**Felis catus CDS2 Phosphatidate cytidylyltransferase**

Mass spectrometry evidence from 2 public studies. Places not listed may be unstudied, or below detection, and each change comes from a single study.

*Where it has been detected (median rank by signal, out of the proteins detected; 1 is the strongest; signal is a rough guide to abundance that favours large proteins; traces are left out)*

adipose tissue | #65 of 350 (1 study)
connective tissue | #240 of 1800 (1 study)
oocytes | #620 of 3200 (1 study)